## emb-27 – Cell division cycle protein 16 homolog, Caenorhabditis elegans [G5EG38]

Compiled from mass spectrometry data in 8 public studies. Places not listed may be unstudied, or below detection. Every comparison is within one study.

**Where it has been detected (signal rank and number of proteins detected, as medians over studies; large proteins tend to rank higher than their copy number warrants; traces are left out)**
whole animal — rank 3100 of 5500 (2 studies, 2700 to 3600)
whole organism — rank 3300 of 5100 (2 studies, 3100 to 3500)
whole body — rank 3500 of 5300 (3 studies, 3300 to 4000)

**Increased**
day 6 vs day 0, wild type, in insoluble protein aggregates from Caenorhabditis elegans: 1.6x (n=3)
metformin (100 mM) vs untreated, in wild-type worms, in whole wild-type Caenorhabditis elegans worms grown on E. coli: 1.5x (n=3)